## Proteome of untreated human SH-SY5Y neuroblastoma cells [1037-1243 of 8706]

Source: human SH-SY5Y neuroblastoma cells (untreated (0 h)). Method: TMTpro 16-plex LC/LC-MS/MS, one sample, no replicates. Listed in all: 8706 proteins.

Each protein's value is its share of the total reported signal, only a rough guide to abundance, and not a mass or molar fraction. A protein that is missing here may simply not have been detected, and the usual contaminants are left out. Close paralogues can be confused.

| Symbol | Accession | Name | Amount (%) |
| --- | --- | --- | --- |
| MICOS13 | Q5XKP0 | MICOS complex subunit MIC13 | 0.016 |
| SCARB2 | Q14108 | Lysosome membrane protein 2 | 0.016 |
| TTC1 | Q99614 | Tetratricopeptide repeat protein 1 | 0.016 |
| CLTB | P09497 | Clathrin light chain B | 0.016 |
| NOP14 | P78316 | Nucleolar protein 14 | 0.016 |
| SERBP1 | Q8NC51 | SERPINE1 mRNA-binding protein 1 | 0.016 |
| PES1 | O00541 | Pescadillo homolog | 0.016 |
| ATP1A3 | P13637 | Sodium/potassium-transporting ATPase subunit alpha-3 | 0.016 |
| CPSF6 | Q16630 | Cleavage and polyadenylation specificity factor subunit 6 | 0.016 |
| AKR1A1 | P14550 | Aldo-keto reductase family 1 member A1 | 0.016 |
| LASP1 | Q14847 | LIM and SH3 domain protein 1 | 0.016 |
| CTPS1 | P17812 | CTP synthase 1 | 0.016 |
| ARID1A | O14497 | AT-rich interactive domain-containing protein 1A | 0.016 |
| CHMP4B | Q9H444 | Charged multivesicular body protein 4b | 0.016 |
| CNPY3 | Q9BT09 | Protein canopy homolog 3 | 0.016 |
| RAB3A | P20336 | Ras-related protein Rab-3A | 0.016 |
| PDCD11 | Q14690 | Protein RRP5 homolog | 0.016 |
| DAP | P51397 | Death-associated protein 1 | 0.016 |
| EIF2AK2 | P19525 | Interferon-induced, double-stranded RNA-activated protein kinase | 0.016 |
| DDX23 | Q9BUQ8 | Probable ATP-dependent RNA helicase DDX23 | 0.016 |
| HTATSF1 | O43719 | 17S U2 SnRNP complex component HTATSF1 | 0.016 |
| AP2A2 | O94973 | AP-2 complex subunit alpha-2 | 0.016 |
| PCGF2 | P35227 | Polycomb group RING finger protein 2 | 0.016 |
| NHLRC2 | Q8NBF2 | NHL repeat-containing protein 2 | 0.016 |
| CLNS1A | P54105 | Methylosome subunit pICln | 0.016 |
| IK | Q13123 | Protein Red | 0.016 |
| UQCRC1 | P31930 | Cytochrome b-c1 complex subunit 1, mitochondrial | 0.016 |
| ZNF831 | Q5JPB2 | Zinc finger protein 831 | 0.016 |
| PAFAH1B1 | P43034 | Platelet-activating factor acetylhydrolase IB subunit beta | 0.016 |
| GCN1 | Q92616 | Stalled ribosome sensor GCN1 | 0.016 |
| GGH | Q92820 | Gamma-glutamyl hydrolase | 0.016 |
| AP2A1 | O95782 | AP-2 complex subunit alpha-1 | 0.016 |
| AP3M2 | P53677 | AP-3 complex subunit mu-2 | 0.016 |
| LTA4H | P09960 | Leukotriene A-4 hydrolase | 0.016 |
| DLST | P36957 | Dihydrolipoyllysine-residue succinyltransferase component of 2-oxoglutarate dehydrogenase complex, mitochondrial | 0.016 |
| POLR2A | P24928 | DNA-directed RNA polymerase II subunit RPB1 | 0.016 |
| B4DDH4 | B4DDH4 | cDNA FLJ58446, highly similar to Nicotinate-nucleotide pyrophosphorylase (carboxylating) | 0.016 |
| PTBP3 | O95758 | Polypyrimidine tract-binding protein 3 | 0.016 |
| CCDC124 | Q96CT7 | Coiled-coil domain-containing protein 124 | 0.016 |
| CRABP2 | P29373 | Cellular retinoic acid-binding protein 2 | 0.016 |
| MYL6B | P14649 | Myosin light chain 6B | 0.016 |
| PSMB5 | P28074 | Proteasome subunit beta type-5 | 0.016 |
| MINK1 | Q8N4C8 | Misshapen-like kinase 1 | 0.016 |
| ATF1 | P18846 | Cyclic AMP-dependent transcription factor ATF-1 | 0.016 |
| ISY1 | Q9ULR0 | Pre-mRNA-splicing factor ISY1 homolog | 0.016 |
| RBM22 | Q9NW64 | Pre-mRNA-splicing factor RBM22 | 0.016 |
| MAP2K1 | Q02750 | Dual specificity mitogen-activated protein kinase kinase 1 | 0.016 |
| PITPNB | P48739 | Phosphatidylinositol transfer protein beta isoform | 0.016 |
| DLAT | P10515 | Dihydrolipoyllysine-residue acetyltransferase component of pyruvate dehydrogenase complex, mitochondrial | 0.016 |
| TMED10 | P49755 | Transmembrane emp24 domain-containing protein 10 | 0.016 |
| RAB4A | P20338 | Ras-related protein Rab-4A | 0.016 |
| DNAJC7 | Q99615 | DnaJ homolog subfamily C member 7 | 0.016 |
| TPP2 | P29144 | Tripeptidyl-peptidase 2 | 0.016 |
| SMC4 | Q9NTJ3 | Structural maintenance of chromosomes protein 4 | 0.016 |
| AIDA | Q96BJ3 | Axin interactor, dorsalization-associated protein | 0.015 |
| SRPK1 | Q96SB4 | SRSF protein kinase 1 | 0.015 |
| SRP68 | Q9UHB9 | Signal recognition particle subunit SRP68 | 0.015 |
| CEBPZ | Q03701 | CCAAT/enhancer-binding protein zeta | 0.015 |
| LCLAT1 | Q6UWP7 | Lysocardiolipin acyltransferase 1 | 0.015 |
| PPHLN1 | Q8NEY8 | Periphilin-1 | 0.015 |
| STK39 | X5D7P8 | Non-specific serine/threonine protein kinase | 0.015 |
| RUFY1 | Q96T51 | RUN and FYVE domain-containing protein 1 | 0.015 |
| DENR | O43583 | Density-regulated protein | 0.015 |
| MAGOHB | Q96A72 | Protein mago nashi homolog 2 | 0.015 |
| RBM4 | Q9BWF3 | RNA-binding protein 4 | 0.015 |
| TIMM8B | Q9Y5J9 | Mitochondrial import inner membrane translocase subunit Tim8 B | 0.015 |
| LAP3 | P28838 | Cytosol aminopeptidase | 0.015 |
| ERLIN2 | O94905 | Erlin-2 | 0.015 |
| DDX19A | Q9NUU7 | ATP-dependent RNA helicase DDX19A | 0.015 |
| CHD3 | Q12873 | Chromodomain-helicase-DNA-binding protein 3 | 0.015 |
| CTNNB1 | P35222 | Catenin beta-1 | 0.015 |
| AP3B2 | Q13367 | AP-3 complex subunit beta-2 | 0.015 |
| PSMC3 | P17980 | 26S proteasome regulatory subunit 6A | 0.015 |
| NOC2L | Q9Y3T9 | Nucleolar complex protein 2 homolog | 0.015 |
| SLC25A22 | Q9H936 | Mitochondrial glutamate carrier 1 | 0.015 |
| GALNT2 | Q10471 | Polypeptide N-acetylgalactosaminyltransferase 2 | 0.015 |
| FLNC | Q14315 | Filamin-C | 0.015 |
| DCTPP1 | Q9H773 | dCTP pyrophosphatase 1 | 0.015 |
| GNG5 | P63218 | Guanine nucleotide-binding protein G(I)/G(S)/G(O) subunit gamma-5 | 0.015 |
| ARHGDIA | P52565 | Rho GDP-dissociation inhibitor 1 | 0.015 |
| NEDD8-MDP1 | E9PL57 | NEDD8 | 0.015 |
| RTN3 | O95197 | Reticulon-3 | 0.015 |
| ALDH16A1 | Q8IZ83 | Aldehyde dehydrogenase family 16 member A1 | 0.015 |
| RAC2 | P15153 | Ras-related C3 botulinum toxin substrate 2 | 0.015 |
| RNASEH2A | O75792 | Ribonuclease H2 subunit A | 0.015 |
| RBM15 | Q96T37 | RNA-binding protein 15 | 0.015 |
| DNAJC11 | Q9NVH1 | DnaJ homolog subfamily C member 11 | 0.015 |
| BZW1 | Q7L1Q6 | eIF5-mimic protein 2 | 0.015 |
| TEX10 | Q9NXF1 | Testis-expressed protein 10 | 0.015 |
| DDX19B | Q9UMR2 | ATP-dependent RNA helicase DDX19B | 0.015 |
| OXCT1 | P55809 | Succinyl-CoA:3-ketoacid coenzyme A transferase 1, mitochondrial | 0.015 |
| CDC73 | Q6P1J9 | Parafibromin | 0.015 |
| AP3M1 | Q9Y2T2 | AP-3 complex subunit mu-1 | 0.015 |
| RAB13 | P51153 | Ras-related protein Rab-13 | 0.015 |
| SAR1A | Q9NR31 | Small COPII coat GTPase SAR1A | 0.015 |
| FAM98A | Q8NCA5 | Protein FAM98A | 0.015 |
| RGPD5 | Q99666 | RANBP2-like and GRIP domain-containing protein 5/6 | 0.015 |
| RAC3 | P60763 | Ras-related C3 botulinum toxin substrate 3 | 0.015 |
| RAC1 | P63000 | Ras-related C3 botulinum toxin substrate 1 | 0.015 |
| IPO5 | O00410 | Importin-5 | 0.015 |
| PSME1 | Q06323 | Proteasome activator complex subunit 1 | 0.015 |
| UCHL5 | Q9Y5K5 | Ubiquitin carboxyl-terminal hydrolase isozyme L5 | 0.015 |
| UBAP2L | Q14157 | Ubiquitin-associated protein 2-like | 0.015 |
| RBMXL2 | O75526 | RNA-binding motif protein, X-linked-like-2 | 0.015 |
| RGPD3 | A6NKT7 | RanBP2-like and GRIP domain-containing protein 3 | 0.015 |
| PSMD1 | Q99460 | 26S proteasome non-ATPase regulatory subunit 1 | 0.015 |
| LGALS1 | P09382 | Galectin-1 | 0.015 |
| SEC16A | O15027 | Protein transport protein Sec16A | 0.015 |
| FDXR | P22570 | NADPH:adrenodoxin oxidoreductase, mitochondrial | 0.015 |
| RAB12 | A0A3B3ITT1 | Ras-related protein Rab-12 | 0.015 |
| ASH2L | Q9UBL3 | Set1/Ash2 histone methyltransferase complex subunit ASH2 | 0.015 |
| SEC61A1 | P61619 | Protein transport protein Sec61 subunit alpha isoform 1 | 0.015 |
| POLDIP3 | Q9BY77 | Polymerase delta-interacting protein 3 | 0.015 |
| ZNF207 | O43670 | BUB3-interacting and GLEBS motif-containing protein ZNF207 | 0.015 |
| PRPF40B | Q6NWY9 | Pre-mRNA-processing factor 40 homolog B | 0.015 |
| PPIL1 | Q9Y3C6 | Peptidyl-prolyl cis-trans isomerase-like 1 | 0.015 |
| RBM26 | Q5T8P6 | RNA-binding protein 26 | 0.015 |
| PLPBP | O94903 | Pyridoxal phosphate homeostasis protein | 0.015 |
| PRRC2C | Q9Y520 | Protein PRRC2C | 0.015 |
| MRPS22 | P82650 | Small ribosomal subunit protein mS22 | 0.015 |
| TBCE | Q15813 | Tubulin-specific chaperone E | 0.015 |
| RSL1D1 | O76021 | Ribosomal L1 domain-containing protein 1 | 0.015 |
| RAB18 | Q9NP72 | Ras-related protein Rab-18 | 0.015 |
| OPA1 | O60313 | Dynamin-like GTPase OPA1, mitochondrial | 0.015 |
| TRAP1 | Q12931 | Heat shock protein 75 kDa, mitochondrial | 0.015 |
| EIF3G | O75821 | Eukaryotic translation initiation factor 3 subunit G | 0.015 |
| GLYR1 | Q49A26 | Cytokine-like nuclear factor N-PAC | 0.015 |
| SUMO1 | P63165 | Small ubiquitin-related modifier 1 | 0.015 |
| AP2B1 | P63010 | AP-2 complex subunit beta | 0.014 |
| UTP4 | Q969X6 | U3 small nucleolar RNA-associated protein 4 homolog | 0.014 |
| TRNT1 | Q96Q11 | CCA tRNA nucleotidyltransferase 1, mitochondrial | 0.014 |
| PCNP | Q8WW12 | PEST proteolytic signal-containing nuclear protein | 0.014 |
| SYNJ2BP | P57105 | Synaptojanin-2-binding protein | 0.014 |
| RAB3D | O95716 | Ras-related protein Rab-3D | 0.014 |
| VAPA | Q9P0L0 | Vesicle-associated membrane protein-associated protein A | 0.014 |
| DTYMK | P23919 | Thymidylate kinase | 0.014 |
| SFXN1 | Q9H9B4 | Sideroflexin-1 | 0.014 |
| MRPL24 | Q96A35 | Large ribosomal subunit protein uL24m | 0.014 |
| GFPT1 | Q06210 | Glutamine--fructose-6-phosphate aminotransferase [isomerizing] 1 | 0.014 |
| PALM | O75781 | Paralemmin-1 | 0.014 |
| TAGLN2 | P37802 | Transgelin-2 | 0.014 |
| RAB3B | P20337 | Ras-related protein Rab-3B | 0.014 |
| MACF1 | Q9UPN3 | Microtubule-actin cross-linking factor 1, isoforms 1/2/3/4/5 | 0.014 |
| DYNC1LI2 | O43237 | Cytoplasmic dynein 1 light intermediate chain 2 | 0.014 |
| PRPSAP1 | Q14558 | Phosphoribosyl pyrophosphate synthase-associated protein 1 | 0.014 |
| RRM1 | P23921 | Ribonucleoside-diphosphate reductase large subunit | 0.014 |
| CAT | P04040 | Catalase | 0.014 |
| ATP5PF | P18859 | ATP synthase peripheral stalk subunit F6, mitochondrial | 0.014 |
| SMARCA2 | P51531 | SWI/SNF-related matrix-associated actin-dependent regulator of chromatin subfamily A member 2 | 0.014 |
| NAT10 | Q9H0A0 | RNA cytidine acetyltransferase | 0.014 |
| EIF4B | P23588 | Eukaryotic translation initiation factor 4B | 0.014 |
| RBBP5 | Q15291 | Retinoblastoma-binding protein 5 | 0.014 |
| MYL12B | O14950 | Myosin regulatory light chain 12B | 0.014 |
| COMMD3-BMI1 | R4GMX3 | COMMD3-BMI1 readthrough | 0.014 |
| CUX1 | P39880 | Homeobox protein cut-like 1 | 0.014 |
| NDUFS1 | P28331 | NADH-ubiquinone oxidoreductase 75 kDa subunit, mitochondrial | 0.014 |
| WDR1 | O75083 | WD repeat-containing protein 1 | 0.014 |
| ZC3H11A | O75152 | Zinc finger CCCH domain-containing protein 11A | 0.014 |
| ATP6V0D1 | P61421 | V-type proton ATPase subunit d 1 | 0.014 |
| HMGN1 | P05114 | Non-histone chromosomal protein HMG-14 | 0.014 |
| PPM1A | P35813 | Protein phosphatase 1A | 0.014 |
| CKAP5 | Q14008 | Cytoskeleton-associated protein 5 | 0.014 |
| KDM1A | O60341 | Lysine-specific histone demethylase 1A | 0.014 |
| KDM1A_23346002_881aa | KDM1A_23346002_881aa |  | 0.014 |
| CARM1 | Q86X55 | Histone-arginine methyltransferase CARM1 | 0.014 |
| CHAMP1 | Q96JM3 | Chromosome alignment-maintaining phosphoprotein 1 | 0.014 |
| AUP1 | Q9Y679 | Lipid droplet-regulating VLDL assembly factor AUP1 | 0.014 |
| CIRBP | Q14011 | Cold-inducible RNA-binding protein | 0.014 |
| SH3GL1 | Q99961 | Endophilin-A2 | 0.014 |
| HMGN1_40720923_127aa | HMGN1_40720923_127aa |  | 0.014 |
| DCTN2 | Q13561 | Dynactin subunit 2 | 0.014 |
| GRB2 | P62993 | Growth factor receptor-bound protein 2 | 0.014 |
| MLEC | Q14165 | Malectin | 0.014 |
| TSG101 | Q99816 | Tumor susceptibility gene 101 protein | 0.014 |
| CNN3 | Q15417 | Calponin-3 | 0.014 |
| RAB18_27793271_170aa | RAB18_27793271_170aa |  | 0.014 |
| HSP90AA4P | Q58FG1 | Putative heat shock protein HSP 90-alpha A4 | 0.014 |
| SMAD1 | Q15797 | Mothers against decapentaplegic homolog 1 | 0.014 |
| HIP1 | O00291 | Huntingtin-interacting protein 1 | 0.014 |
| COPB2 | P35606 | Coatomer subunit beta' | 0.014 |
| NOP2 | P46087 | 28S rRNA (cytosine(4447)-C(5))-methyltransferase | 0.014 |
| VIRMA | Q69YN4 | Protein virilizer homolog | 0.014 |
| RPRD2 | Q5VT52 | Regulation of nuclear pre-mRNA domain-containing protein 2 | 0.014 |
| TMPO | P42166 | Lamina-associated polypeptide 2, isoform alpha | 0.014 |
| SGTA | O43765 | Small glutamine-rich tetratricopeptide repeat-containing protein alpha | 0.014 |
| RBFOX3 | A6NFN3 | RNA binding protein fox-1 homolog 3 | 0.014 |
| NPLOC4 | Q8TAT6 | Nuclear protein localization protein 4 homolog | 0.014 |
| UTP15 | Q8TED0 | U3 small nucleolar RNA-associated protein 15 homolog | 0.014 |
| LDAH | Q9H6V9 | Lipid droplet-associated hydrolase | 0.014 |
| DCK | P27707 | Deoxycytidine kinase | 0.014 |
| EXOC1 | Q9NV70 | Exocyst complex component 1 | 0.014 |
| MTX3 | Q5HYI7 | Metaxin-3 | 0.014 |
| PGRMC1 | O00264 | Membrane-associated progesterone receptor component 1 | 0.014 |
| CNTN1 | Q12860 | Contactin-1 | 0.014 |
| RBP1 | P09455 | Retinol-binding protein 1 | 0.014 |
| EDC4 | Q6P2E9 | Enhancer of mRNA-decapping protein 4 | 0.014 |
| RUFY3 | Q7L099 | Protein RUFY3 | 0.014 |
| FKBP2 | P26885 | Peptidyl-prolyl cis-trans isomerase FKBP2 | 0.014 |
| RBM17 | Q96I25 | Splicing factor 45 | 0.014 |
| CCDC6 | Q16204 | Coiled-coil domain-containing protein 6 | 0.014 |
| ATP6V1E1 | P36543 | V-type proton ATPase subunit E 1 | 0.014 |
| POLR2B | P30876 | DNA-directed RNA polymerase II subunit RPB2 | 0.014 |
| IVD | P26440 | Isovaleryl-CoA dehydrogenase, mitochondrial | 0.013 |
| ADSS2 | P30520 | Adenylosuccinate synthetase isozyme 2 | 0.013 |
| PRP4K | Q13523 | Serine/threonine-protein kinase PRP4 homolog | 0.013 |
| NCOR1 | O75376 | Nuclear receptor corepressor 1 | 0.013 |
| COX6C | P09669 | Cytochrome c oxidase subunit 6C | 0.013 |